# Saccharomyces cerevisiae YBL086C, Uncharacterized protein YBL086C

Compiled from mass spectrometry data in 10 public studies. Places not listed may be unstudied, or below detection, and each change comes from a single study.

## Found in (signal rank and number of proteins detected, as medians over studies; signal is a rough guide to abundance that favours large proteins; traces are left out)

- cultured cells  #2500 of 3900 (4 studies, 2000 to 2900)

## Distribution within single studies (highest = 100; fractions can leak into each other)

- fractions of cultured cells: ER membranes, Rtn1 immunoisolation 100, crude membranes 10, carbonate-washed membranes 9, whole 5

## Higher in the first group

- tunicamycin (4 h) vs untreated, in rpn4 deletion cells [wild-type Saccharomyces cerevisiae cells grown in SCD medium]: 1.5x (n=4)

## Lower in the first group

- atg13 deletion vs wild type, both under nitrogen starvation [Saccharomyces cerevisiae W303-derived yeast cells]: 1.6x (n=3)
- atg13 pho81 double deletion vs wild type, both under nitrogen starvation [Saccharomyces cerevisiae W303-derived yeast cells]: 1.6x (n=3)

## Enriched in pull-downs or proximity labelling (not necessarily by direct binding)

- TurboID-V5-Rts3 vs TurboID-V5-Envy [streptavidin pull-downs from biotin-labelled Saccharomyces cerevisiae cells treated with rapamycin (200 ng/ml, 30 min)]: 2.2x (n=3)

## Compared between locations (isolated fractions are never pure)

- Elo3-isolated ER membranes vs whole cell lysate [Saccharomyces cerevisiae cells expressing Elo3 bait grown in SCD complete medium]: 17x higher (n=3)
- Rtn1-isolated ER membranes vs whole cell lysate [Saccharomyces cerevisiae cells expressing Rtn1 bait grown in SCD complete medium]: 17x higher (n=3)

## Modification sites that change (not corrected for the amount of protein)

- S277 phosphorylation (P38177): rapamycin for 1 h vs untreated, in npr1 deletion cells [Saccharomyces cerevisiae cells grown in synthetic dextrose complete medium]: 2.1x higher (n=3)
- S277 phosphorylation (P38177): nitrogen starvation vs exponential growth, wild type [Saccharomyces cerevisiae wild-type cells grown in synthetic dextrose complete medium]: 2.6x higher (n=6)